Title: Large ribosomal subunit protein P2 (rplp-2.1) in Caenorhabditis elegans [O01504]

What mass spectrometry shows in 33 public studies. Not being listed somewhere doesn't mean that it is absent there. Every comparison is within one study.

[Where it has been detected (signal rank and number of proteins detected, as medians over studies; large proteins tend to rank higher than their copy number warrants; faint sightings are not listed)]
adult worm	no. 17 of 2100 (1 study)
whole organism	no. 90 of 4100 (6 studies, 24 to 490)
gonad	no. 72 of 2500 (1 study)
whole body	no. 110 of 4700 (9 studies, middle half 72 to 130)
embryo	no. 69 of 1900 (1 study)
germline	no. 52 of 720 (1 study)
intestine	no. 96 of 2100 (1 study)
gravid adult	no. 120 of 3400 (1 study)
L4 larva	no. 150 of 3800 (2 studies, 150 to 160)
larva	no. 180 of 3300 (1 study)
whole animal	no. 250 of 4700 (4 studies, 220 to 1200)
dauer larva	no. 330 of 3100 (1 study)
whole worm	no. 270 of 1400 (1 study)
young adult	no. 480 of 3000 (4 studies, 210 to 730)

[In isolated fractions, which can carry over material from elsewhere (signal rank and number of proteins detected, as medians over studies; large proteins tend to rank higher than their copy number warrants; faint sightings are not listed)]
whole animal, polysomes	no. 27 of 2900 (1 study)
L4 larva, mitochondria	no. 58 of 5900 (1 study)
whole-animal lysate, soluble fraction	no. 130 of 4000 (1 study)
whole-animal lysate, insoluble fraction	no. 230 of 2700 (1 study)
whole animal, insoluble fraction	no. 290 of 3900 (1 study)

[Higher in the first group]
L3 larvae (exiting dauer) vs dauer larvae [whole daf-2(e1370) mutant Caenorhabditis elegans larvae]: 2.6x (n=3)

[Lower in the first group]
adult day 10 vs adult day 1 [single whole adult Caenorhabditis elegans worms]: 2.9x (n=10)
adult day 5 vs adult day 1 [single whole adult Caenorhabditis elegans worms]: 3x (n=11)
5-Ph-IAA-AM (SNA-3 degron depletion) vs DMSO [embryo extracts of C. elegans expressing GFP-tagged SNA-2 and auxin-degron-tagged SNA-3]: 1.8x (n=2)
added Sip1 vs no added chaperone [insoluble fraction of lysate from non-synchronized hsp-17 deletion Caenorhabditis elegans heated at 37 °C]: 2.5x (n=4)
adult day 12 vs adult day 2, both control RNAi [whole adult Caenorhabditis elegans worms fed E. coli HT115]: 1.7x (n=5)